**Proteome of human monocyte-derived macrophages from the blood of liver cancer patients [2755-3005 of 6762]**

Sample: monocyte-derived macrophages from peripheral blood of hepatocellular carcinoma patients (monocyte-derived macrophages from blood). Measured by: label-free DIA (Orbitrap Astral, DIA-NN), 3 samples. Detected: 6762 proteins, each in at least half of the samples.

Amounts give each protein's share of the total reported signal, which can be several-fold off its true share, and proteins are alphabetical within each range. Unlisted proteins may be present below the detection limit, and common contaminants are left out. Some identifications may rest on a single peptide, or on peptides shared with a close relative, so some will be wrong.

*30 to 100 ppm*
Symbol,Accession,Protein
AAAS,Q9NRG9,Aladin
ABCB8,Q9NUT2,Mitochondrial potassium channel ATP-binding subunit
ABCF2,Q9UG63,ATP-binding cassette sub-family F member 2
ACBD3,Q9H3P7,Golgi resident protein GCP60
ACO1,P21399,Cytoplasmic aconitate hydratase
ACSS3,Q9H6R3,"Acyl-CoA synthetase short-chain family member 3, mitochondrial"
ACY1,Q03154,Aminoacylase-1
AFG1L,Q8WV93,AFG1-like ATPase
AGPAT3,Q9NRZ7,1-acyl-sn-glycerol-3-phosphate acyltransferase gamma
AHCYL1,O43865,S-adenosylhomocysteine hydrolase-like protein 1
AIMP2,Q13155,Aminoacyl tRNA synthase complex-interacting multifunctional protein 2
AK4,P27144,"Adenylate kinase 4, mitochondrial"
AKAP8L,Q9ULX6,A-kinase anchor protein 8-like
ALDH16A1,Q8IZ83,Aldehyde dehydrogenase family 16 member A1
ALDH1L1,O75891,Cytosolic 10-formyltetrahydrofolate dehydrogenase
ALG2,Q9H553,"Alpha-1,3/1,6-mannosyltransferase ALG2"
ARHGAP17,Q68EM7,Rho GTPase-activating protein 17
ARHGEF2,Q92974,Rho guanine nucleotide exchange factor 2
ARL3,P36405,ADP-ribosylation factor-like protein 3
ARMC10,Q8N2F6,Armadillo repeat-containing protein 10
ARPP19,H3BMD8,cAMP-regulated phosphoprotein 19
ATP2C1,P98194,Calcium-transporting ATPase type 2C member 1
ATXN10,Q9UBB4,Ataxin-10
ATXN2L,Q8WWM7,Ataxin-2-like protein
BCCIP,Q9P287,BRCA2 and CDKN1A-interacting protein
BCOR,Q6W2J9,BCL-6 corepressor
BIN1,O00499,Myc box-dependent-interacting protein 1
CARM1,A0AA34QVH5,Histone-arginine methyltransferase CARM1
CBR3,O75828,Carbonyl reductase [NADPH] 3
CCDC124,Q96CT7,Coiled-coil domain-containing protein 124
CD82,P27701,CD82 antigen
CDK11B,P21127,Cyclin-dependent kinase 11B
CDK16,Q00536,Cyclin-dependent kinase 16
CDK2AP2,O75956,Cyclin-dependent kinase 2-associated protein 2
CFI,P05156,Complement factor I
CHCHD1,Q96BP2,Small ribosomal subunit protein mS37
CHMP1B,Q7LBR1,Charged multivesicular body protein 1b
CHMP5,Q9NZZ3,Charged multivesicular body protein 5
CHMP6,Q96FZ7,Charged multivesicular body protein 6
CLIP1,J3KP58,CAP-Gly domain containing linker protein 1
COL4A1,P02462,Collagen alpha-1(IV) chain
COPS2,P61201,COP9 signalosome complex subunit 2
COPS5,Q92905,COP9 signalosome complex subunit 5
COPS6,Q7L5N1,COP9 signalosome complex subunit 6
COQ5,Q5HYK3,"2-methoxy-6-polyprenyl-1,4-benzoquinol methylase, mitochondrial"
CPD,O75976,Carboxypeptidase D
CREBZF,Q9NS37,CREB/ATF bZIP transcription factor
CTBP1,Q13363,C-terminal-binding protein 1
DCTN3,O75935,Dynactin subunit 3
DERL1,Q9BUN8,Derlin-1
DHX30,Q7L2E3,ATP-dependent RNA helicase DHX30
DHX33,Q9H6R0,ATP-dependent RNA helicase DHX33
DIDO1,Q9BTC0,Death-inducer obliterator 1
DNAH5,Q8TE73,Dynein axonemal heavy chain 5
DNAH6,Q9C0G6,Dynein axonemal heavy chain 6
DNAH9,Q9NYC9,Dynein axonemal heavy chain 9
DNAI7,Q6TDU7,Dynein axonemal intermediate chain 7
DNAJC9,Q8WXX5,DnaJ homolog subfamily C member 9
DOCK7,Q96N67,Dedicator of cytokinesis protein 7
E9PSI1,E9PSI1,Transmembrane 9 superfamily member
EARS2,Q5JPH6,"Nondiscriminating glutamyl-tRNA synthetase EARS2, mitochondrial"
EIF3C,Q99613,Eukaryotic translation initiation factor 3 subunit C
EIF4B,F8VP89,Eukaryotic translation initiation factor 4B
ELAVL2,Q12926,ELAV-like protein 2
ELMO1,Q92556,Engulfment and cell motility protein 1
ENOPH1,Q9UHY7,Enolase-phosphatase E1
EPB41L3,Q9Y2J2,Band 4.1-like protein 3
EPPK1,P58107,Epiplakin
ERBIN,Q96RT1,Erbin
ETFDH,Q16134,"Electron transfer flavoprotein-ubiquinone oxidoreductase, mitochondrial"
EXOSC3,Q9NQT5,Exosome complex component RRP40
FAHD2B,Q6P2I3,"Oxaloacetate tautomerase FAHD2B, mitochondrial"
FAR2,Q96K12,Fatty acyl-CoA reductase 2
FARSA,Q9Y285,Phenylalanine--tRNA ligase alpha subunit
FDX1,P10109,"Adrenodoxin, mitochondrial"
FDXR,P22570,"NADPH:adrenodoxin oxidoreductase, mitochondrial"
FMNL2,Q96PY5,Formin-like protein 2
FNDC3B,Q53EP0,Fibronectin type III domain-containing protein 3B
FRG1,Q14331,Protein FRG1
FRMPD3,Q5JV73,FERM and PDZ domain-containing protein 3
FRMPD4,Q14CM0,FERM and PDZ domain-containing protein 4
FXN,Q16595,"Frataxin, mitochondrial"
GALNS,P34059,N-acetylgalactosamine-6-sulfatase
GAMT,Q14353,Guanidinoacetate N-methyltransferase
GATAD2B,Q8WXI9,Transcriptional repressor p66-beta
GDAP2,Q9NXN4,Ganglioside-induced differentiation-associated protein 2
GH1,P01241,Somatotropin
GNAQ,P50148,Guanine nucleotide-binding protein G(q) subunit alpha
GNL2,Q13823,Nucleolar GTP-binding protein 2
GNPAT,O15228,Dihydroxyacetone phosphate acyltransferase
GOLM1,Q8NBJ4,Golgi membrane protein 1
GPKOW,Q92917,G-patch domain and KOW motifs-containing protein
GRWD1,Q9BQ67,Glutamate-rich WD repeat-containing protein 1
GSTM3,P21266,Glutathione S-transferase Mu 3
HERC4,Q5GLZ8,Probable E3 ubiquitin-protein ligase HERC4
HGSNAT,Q68CP4,Heparan-alpha-glucosaminide N-acetyltransferase
HSP90AB3P,Q58FF7,Putative heat shock protein HSP 90-beta-3
HSPB8,H0YG30,Heat shock protein family B (small) member 8
IGF2BP2,Q9Y6M1,Insulin-like growth factor 2 mRNA-binding protein 2
INF2,Q27J81,Inverted formin-2
IRAK3,Q9Y616,Interleukin-1 receptor-associated kinase 3
ITM2B,Q9Y287,Integral membrane protein 2B
KDM2A,Q9Y2K7,Lysine-specific demethylase 2A
KRAS,P01116,GTPase KRas
LAIR1,A0A0G2JLV7,Leukocyte associated immunoglobulin like receptor 1
LCT,P09848,Lactase/phlorizin hydrolase
LIG3,P49916,DNA ligase 3
LPCAT1,Q8NF37,Lysophosphatidylcholine acyltransferase 1
LPP,Q93052,Lipoma-preferred partner
LRRC47,Q8N1G4,Leucine-rich repeat-containing protein 47
LSM1,O15116,U6 snRNA-associated Sm-like protein LSm1
LYRM2,Q9NU23,LYR motif-containing protein 2
LYST,Q99698,Lysosomal-trafficking regulator
MACROH2A2,Q9P0M6,Core histone macro-H2A.2
MAFK,O60675,Transcription factor MafK
MAN2A1,Q16706,Alpha-mannosidase 2
MAN2B2,Q9Y2E5,Epididymis-specific alpha-mannosidase
MAP1LC3B2,A6NCE7,Microtubule-associated protein 1 light chain 3 beta 2
MAP4K4,O95819,Mitogen-activated protein kinase kinase kinase kinase 4
MARCKS,P29966,Myristoylated alanine-rich C-kinase substrate
MCAT,Q8IVS2,"Malonyl-CoA-acyl carrier protein transacylase, mitochondrial"
MCM4,P33991,DNA replication licensing factor MCM4
ME1,P48163,NADP-dependent malic enzyme
MEF2D,Q14814,Myocyte-specific enhancer factor 2D
MELTF,P08582,Melanotransferrin
MIA2,Q96PC5,Melanoma inhibitory activity protein 2
MIA3,Q5JRA6,Transport and Golgi organization protein 1 homolog
MLXIPL,Q9NP71,Carbohydrate-responsive element-binding protein
MORF4L2,Q15014,Mortality factor 4-like protein 2
MPHOSPH6,Q99547,M-phase phosphoprotein 6
MPST,P25325,3-mercaptopyruvate sulfurtransferase
MRPL28,Q13084,Large ribosomal subunit protein bL28m
MRPL54,Q6P161,Large ribosomal subunit protein mL54
MRPS5,P82675,Small ribosomal subunit protein uS5m
MTIF2,P46199,"Translation initiation factor IF-2, mitochondrial"
MYO1G,B0I1T2,Unconventional myosin-Ig
NAB2,Q15742,NGFI-A-binding protein 2
NADSYN1,Q6IA69,Glutamine-dependent NAD(+) synthetase
NAGLU,P54802,Alpha-N-acetylglucosaminidase
NAP1L4,Q99733,Nucleosome assembly protein 1-like 4
NCKAP1L,P55160,Nck-associated protein 1-like
NIPBL,Q6KC79,Nipped-B-like protein
NMT1,P30419,Glycylpeptide N-tetradecanoyltransferase 1
NT5DC3,Q86UY8,5'-nucleotidase domain-containing protein 3
NUDT2,P50583,Bis(5'-nucleosyl)-tetraphosphatase [asymmetrical]
NUMB,P49757,Protein numb homolog
NUP35,Q8NFH5,Nucleoporin NUP35
OPA3,Q9H6K4,Optic atrophy 3 protein
OSBP,P22059,Oxysterol-binding protein 1
P4HA2,O15460,Prolyl 4-hydroxylase subunit alpha-2
PAFAH1B1,P43034,Platelet-activating factor acetylhydrolase IB subunit beta
PAIP1,Q9H074,Polyadenylate-binding protein-interacting protein 1
PDCD5,O14737,Programmed cell death protein 5
PDS5A,Q29RF7,Sister chromatid cohesion protein PDS5 homolog A
PFDN4,Q9NQP4,Prefoldin subunit 4
PGPEP1,Q9NXJ5,Pyroglutamyl-peptidase 1
PHF6,Q8IWS0,PHD finger protein 6
PLAU,P00749,Urokinase-type plasminogen activator
PLG,P00747,Plasminogen
PNKP,Q96T60,Bifunctional polynucleotide phosphatase/kinase
POC1B-GALNT4,F8VUJ3,Polypeptide N-acetylgalactosaminyltransferase
POLG,P54098,DNA polymerase subunit gamma-1
POLR2D,O15514,DNA-directed RNA polymerase II subunit RPB4
POLR2G,P62487,DNA-directed RNA polymerase II subunit RPB7
PPFIA1,Q13136,Liprin-alpha-1
PPIL3,Q9H2H8,Peptidyl-prolyl cis-trans isomerase-like 3
PPIL4,Q8WUA2,Peptidyl-prolyl cis-trans isomerase-like 4
PPP6R3,Q5H9R7,Serine/threonine-protein phosphatase 6 regulatory subunit 3
PRKACA,P17612,cAMP-dependent protein kinase catalytic subunit alpha
PRKAR1A,P10644,cAMP-dependent protein kinase type I-alpha regulatory subunit
PRKAR2B,P31323,cAMP-dependent protein kinase type II-beta regulatory subunit
PRRC2B,Q5JSZ5,Protein PRRC2B
PSMB5,P28074,Proteasome subunit beta type-5
PTER,Q96BW5,N-acetyltaurine hydrolase
PTK2B,Q14289,Protein-tyrosine kinase 2-beta
PTK6,Q13882,Protein-tyrosine kinase 6
PYGL,P06737,"Glycogen phosphorylase, liver form"
PYGM,P11217,"Glycogen phosphorylase, muscle form"
PYM1,Q9BRP8,Partner of Y14 and mago
QSOX2,Q6ZRP7,Sulfhydryl oxidase 2
RABGGTA,Q92696,Geranylgeranyl transferase type-2 subunit alpha
RALGAPA2,Q2PPJ7,Ral GTPase-activating protein subunit alpha-2
RAP1GDS1,P52306,Rap1 GTPase-GDP dissociation stimulator 1
RBBP5,Q15291,Retinoblastoma-binding protein 5
RBM26,Q5T8P6,RNA-binding protein 26
RBM33,Q96EV2,RNA-binding protein 33
RBM4,Q9BWF3,RNA-binding protein 4
RIF1,Q5UIP0,Telomere-associated protein RIF1
RNMT,O43148,mRNA cap guanine-N(7) methyltransferase
RPIA,P49247,Ribose-5-phosphate isomerase
RPL3L,Q92901,Ribosomal protein uL3-like
RPL7L1,Q6DKI1,Ribosomal protein uL30-like
RRAGA,Q7L523,Ras-related GTP-binding protein A
RUFY1,Q96T51,RUN and FYVE domain-containing protein 1
S100A8,P05109,Protein S100-A8
SARS1,P49591,"Serine--tRNA ligase, cytoplasmic"
SART3,Q15020,"Spliceosome associated factor 3, U4/U6 recycling protein"
SEC31A,D6REX3,Protein transport protein Sec31A
SELENOI,Q9C0D9,Ethanolaminephosphotransferase 1
SERPINA7,P05543,Thyroxine-binding globulin
SGTA,O43765,Small glutamine-rich tetratricopeptide repeat-containing protein alpha
SLC12A9,Q9BXP2,Solute carrier family 12 member 9
SLC20A1,H7BZK4,Sodium-dependent phosphate transporter 1
SLC4A10,Q6U841,Sodium-driven chloride bicarbonate exchanger
SMCHD1,A6NHR9,Structural maintenance of chromosomes flexible hinge domain-containing protein 1
SMOC1,Q9H4F8,SPARC-related modular calcium-binding protein 1
SPG21,Q9NZD8,Maspardin
SRFBP1,Q8NEF9,Serum response factor-binding protein 1
SRSF12,Q8WXF0,Serine/arginine-rich splicing factor 12
ST13P5,Q8NFI4,Putative protein FAM10A5
ST14,Q9Y5Y6,Suppressor of tumorigenicity 14 protein
STK26,Q9P289,Serine/threonine-protein kinase 26
STX5,Q13190,Syntaxin-5
STX6,O43752,Syntaxin-6
SUGP2,Q8IX01,SURP and G-patch domain-containing protein 2
SURF6,O75683,Surfeit locus protein 6
SYMPK,Q92797,Symplekin
TANGO2,Q6ICL3,Transport and Golgi organization protein 2 homolog
TATDN1,H0YBX2,Deoxyribonuclease TATDN1
TBC1D23,Q9NUY8,TBC1 domain family member 23
TBCB,Q99426,Tubulin-folding cofactor B
TERF2IP,Q9NYB0,Telomeric repeat-binding factor 2-interacting protein 1
TES,Q9UGI8,Testin
TIMM10B,Q9Y5J6,Mitochondrial import inner membrane translocase subunit Tim10 B
TIMM17B,O60830,Mitochondrial import inner membrane translocase subunit Tim17-B
TIPRL,O75663,TIP41-like protein
TLK1,Q9UKI8,Serine/threonine-protein kinase tousled-like 1
TMA7,Q9Y2S6,Translation machinery-associated protein 7
TMEM106B,Q9NUM4,Transmembrane protein 106B
TMEM214,Q6NUQ4,Transmembrane protein 214
TNFAIP8,O95379,Tumor necrosis factor alpha-induced protein 8
TOM1L2,Q6ZVM7,TOM1-like protein 2
TRAPPC3,O43617,Trafficking protein particle complex subunit 3
TRIM4,Q9C037,E3 ubiquitin-protein ligase TRIM4
TRIP12,A0A6Q8PHK0,E3 ubiquitin-protein ligase
TTLL12,Q14166,Tubulin--tyrosine ligase-like protein 12
TXNRD2,Q9NNW7,"Thioredoxin reductase 2, mitochondrial"
UBQLN4,Q9NRR5,Ubiquilin-4
UGDH,O60701,UDP-glucose 6-dehydrogenase
UQCR11,O14957,Cytochrome b-c1 complex subunit 10
VMA21,Q3ZAQ7,Vacuolar ATPase assembly integral membrane protein VMA21
VMP1,Q96GC9,Vacuole membrane protein 1
VPS25,Q9BRG1,Vacuolar protein-sorting-associated protein 25
VPS33A,F5H2X5,VPS33A core subunit of CORVET and HOPS complexes
WBP11,Q9Y2W2,WW domain-binding protein 11
XRCC4,Q13426,DNA repair protein XRCC4
YIPF3,Q9GZM5,Protein YIPF3
ZC3H14,Q6PJT7,Zinc finger CCCH domain-containing protein 14
ZC3H4,Q9UPT8,Zinc finger CCCH domain-containing protein 4
ZRANB2,O95218,Zinc finger Ran-binding domain-containing protein 2
ZSCAN4,Q8NAM6,Zinc finger and SCAN domain-containing protein 4